Title: Cox19 (Cytochrome c oxidase assembly protein COX19), Mus musculus

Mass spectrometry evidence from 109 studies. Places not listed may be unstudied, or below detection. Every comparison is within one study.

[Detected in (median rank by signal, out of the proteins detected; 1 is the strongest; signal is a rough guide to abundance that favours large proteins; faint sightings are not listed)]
E0771 cells	#1400 of 6000 (1 study)
cardiac outflow tract	#1500 of 6200 (1 study)
BV-2 cells	#2300 of 8100 (1 study)
hepatoma cells	#2700 of 8600 (1 study)
heart	#2000 of 4500 (18 studies, middle half 1600 to 2400)
hepatocytes	#2300 of 5300 (2 studies, 1400 to 3100)
heart left ventricle	#2200 of 4200 (1 study)
left ventricle	#2400 of 4900 (3 studies, 2200 to 2900)
Hepa 1-6 cells	#3000 of 7800 (1 study)
diaphragm	#2800 of 6100 (1 study)
right ventricle	#2600 of 4900 (3 studies, 2200 to 2900)
mIMCD3 cells	#2800 of 5400 (1 study)
intestinal epithelial cells	#3300 of 7300 (1 study)
skeletal muscle	#3200 of 6500 (3 studies, 2600 to 3600)
brown adipose tissue	#3100 of 6000 (4 studies, 2900 to 5500)
primary hepatocytes	#2900 of 4900 (2 studies, 2400 to 3400)
liver	#3500 of 6400 (30 studies, middle half 2700 to 4200)
left atrium	#3200 of 5500 (1 study)
immortalized bone marrow-derived macrophages	#3600 of 6300 (1 study)
right atrium	#3400 of 5500 (1 study)
kidney	#3600 of 6000 (9 studies, middle half 3500 to 4000)
bone marrow-derived macrophages	#3300 of 5100 (1 study)
retina	#3600 of 6100 (2 studies, 2200 to 5000)
hippocampal neurons	#4200 of 8000 (1 study)
large intestine	#4100 of 7300 (1 study)
intestine	#4300 of 7800 (2 studies, 3000 to 5600)
cortical neurons	#4600 of 8600 (1 study)
embryonic stem cells	#3900 of 6100 (5 studies, 1200 to 5600)
bone marrow inflammatory monocytes	#4100 of 6700 (1 study)
brain	#4900 of 9400 (3 studies, 1900 to 5000)
spermatogonia	#4300 of 7300 (1 study)
BMA3.1A7 cells	#3800 of 5500 (1 study)
CD4+ T cells	#4000 of 6100 (1 study)
cerebral cortex	#4200 of 6800 (3 studies, 4000 to 5600)
pancreatic cancer cells	#4500 of 7100 (1 study)
spermatocytes	#4500 of 7000 (1 study)
colon	#5200 of 9400 (2 studies, 5200 to 5300)
kidney tubules	#4400 of 6600 (1 study)
pluripotent stem cells	#4600 of 7000 (1 study)
embryonic fibroblasts	#5100 of 8400 (2 studies, 4000 to 6200)
striatum	#5300 of 8800 (1 study)
round spermatids	#4700 of 7000 (1 study)
lymph node T cells	#4800 of 7000 (1 study)
stomach	#4800 of 7100 (1 study)
colon epithelial cells	#5000 of 7300 (2 studies, 4800 to 5300)
podocytes	#5100 of 7400 (1 study)
neuroblastoma tumor	#5400 of 8200 (2 studies, 3800 to 7000)

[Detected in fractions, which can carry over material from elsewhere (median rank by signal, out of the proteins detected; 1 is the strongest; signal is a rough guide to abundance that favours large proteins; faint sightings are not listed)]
liver, mitochondria	#430 of 2000 (1 study)

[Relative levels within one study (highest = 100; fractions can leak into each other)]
left ventricle 100, right ventricle 85, right atrium 50, left atrium 49
BV-2 cells 100
kidney 100, liver 73, brain 50
heart 100, kidney 55, liver 35, skeletal muscle 30, down to lung 10

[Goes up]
activated vs naive [primary B cells from mouse lymph nodes]: quantified only in Activated control (n=3)
anti-IgM + IL-4 (40 h) vs naive [B cells purified from lymph nodes of adult C57BL/6 mice]: quantified only in IgM + IL-4 (n=3)
GATA-2 -77 enhancer mutant vs wild type [FACS-sorted blood progenitor cells from mice]: 2.2x (n=3)
Compound 27 Elovl1 inhibitor (7 days) vs vehicle [membrane fraction of bone marrow cells from INR leukemic mice co-cultured with bone marrow endothelial cells]: 2.5x (n=3)
Ssbp1 knockout vs control [ultrapure mitochondria isolated from hearts of 17-week-old mice]: 1.6x (n=5)
Polrmt knockout vs control [Percoll-purified mitochondria from hearts of mice]: 1.8x (n=9)
Lrpprc knockout vs control [Percoll-purified mitochondria from hearts of mice]: 1.9x (n=3)
Lrrc58 siRNA B vs scramble siRNA [primary hepatocytes isolated from mouse liver, cultured]: 1.4x (n=5)
liver-specific Lonp1 knockout vs wild type [liver of mice]: 2.1x (n=3)
cold (5 °C) vs thermoneutral (30 °C), 3 weeks [subcutaneous white adipose tissue of male C57BL/6J mice]: 3.9x (n=5)

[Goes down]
Myc knockout vs control [splenic follicular B cells from mice, sorted and activated in culture with anti-IgM and IL-4 for 24 h]: 2.4x (n=3)
FOXK1 overexpression vs empty vector, both activated with CD3/CD28 for 48 h [primary CD4+ T cells from mice transduced with a Foxk1 vector vs primary CD4+ T cells from mice transduced with an empty vector]: 2.2x (n=4)
72 h of epiblast-like cell induction vs untreated [mouse embryonic stem cells (E14TG2a) differentiated towards epiblast-like cells]: quantified only in 0 min (n=4)
6-AN/Cys@ZIF-8 (24 h) vs untreated [mouse Hepa1-6 hepatoma cells]: 1.8x (n=4)
sepsis-associated acute kidney injury vs sepsis without kidney injury, both 24 h after LPS [kidney of adult male C57BL/6 mice]: 2.8x (n=6)
ethanol vs untreated, in wild-type cells [mouse kidney medullary (KM) cells]: quantified only in WT untreated (n=3)
tirapazamine-resistant subline (kept in 5 µM tirapazamine) vs parental line [mouse MH22a hepatoma cells]: 1.8x (n=3)

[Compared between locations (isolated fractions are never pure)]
kidney vs brain [Mus musculus]: 2x higher (n=2)
kidney vs liver, ZT4 [Mus musculus nuclear extract]: 2.4x higher (n=3)
kidney vs liver, ZT7 [Mus musculus nuclear extract]: 1.8x higher (n=3)
left atrium vs left ventricle [heart tissue of mice]: 2x lower (n=3)
liver vs brain [Mus musculus]: 1.5x higher (n=2)
lung vs liver, ZT10 [Mus musculus nuclear extract]: quantified only in Liver ZT10 (n=3)
right atrium vs right ventricle [heart tissue of mice]: 1.7x lower (n=3)

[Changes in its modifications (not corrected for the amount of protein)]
Y58 phosphotyrosine (Q8K0C8): Fgfr2 lacking exon 18 vs full-length Fgfr2 [mouse NMuMG mammary epithelial cells stably expressing the indicated construct]: 5.1x higher (n=3)